**PRPL1 (Ribosomal protein), Chlamydomonas reinhardtii**

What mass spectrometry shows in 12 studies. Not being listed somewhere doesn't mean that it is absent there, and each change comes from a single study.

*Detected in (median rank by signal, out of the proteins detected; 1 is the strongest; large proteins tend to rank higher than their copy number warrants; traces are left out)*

- cultured cells | no. 160 of 1900 (9 studies, middle half 130 to 180)

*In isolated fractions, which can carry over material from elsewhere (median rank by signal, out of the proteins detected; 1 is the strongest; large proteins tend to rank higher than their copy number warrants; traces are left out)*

- chloroplasts, low-density membrane | no. 49 of 210 (1 study)
- cultured cells, extracellular vesicles | no. 380 of 1400 (1 study)

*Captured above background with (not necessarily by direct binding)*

- anti-HA pull-downs from Chlamydomonas reinhardtii cells; HA-tagged uL5 pull-down (chloramphenicol) vs untagged control pull-down: 14x (n=3)
- anti-HA pull-downs from Chlamydomonas reinhardtii cells; HA-tagged uS3 pull-down (chloramphenicol) vs wild-type untagged control pull-down: 12x (n=3)

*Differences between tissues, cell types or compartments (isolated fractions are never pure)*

- chloroplast membrane fractions from Chlamydomonas reinhardtii cells; low-density membrane vs thylakoid membrane: 3.6x higher (n=2)